== ZSCAN30 (Zinc finger and SCAN domain-containing protein 30), Homo sapiens ==

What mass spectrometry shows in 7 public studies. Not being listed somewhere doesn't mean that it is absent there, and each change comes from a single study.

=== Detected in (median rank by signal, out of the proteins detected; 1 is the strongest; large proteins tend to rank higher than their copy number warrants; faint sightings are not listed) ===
* Merkel cell carcinoma xenograft tumor (Homo sapiens with Mus musculus): no. 6800 of 11000 (1 study)

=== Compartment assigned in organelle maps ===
* nucleus: NCI-H2009 cells, NCI-H727 cells

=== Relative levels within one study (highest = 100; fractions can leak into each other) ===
* NALM-16 cells 100, HPB-ALL cells 77, MHH-CALL-2 cells 62, REH cells 59, down to TALL-104 cells 13

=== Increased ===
* early-stage non-small cell lung cancer tumours; large cell neuroendocrine carcinoma vs adenocarcinoma: 1.6x (n=10)

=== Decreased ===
* human HEK293T cells; MG132 vs DMSO in complete medium: 1.6x (n=4)
* human HEK293T cells; MG132 vs DMSO in cysteine-free medium: 1.8x (n=4)

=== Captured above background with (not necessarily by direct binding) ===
* anti-FLAG pull-downs from human HEK293T cells; Flag-YTHDC1 pull-down vs empty vector pull-down: quantified only in YTHDC1 WT (n=3)
* neutravidin pull-downs of biotinylated proteins from human NB4 cells expressing BirA ligase; C/EBPα p30-BirA vs BirA alone: quantified only in p30-BirA (n=4)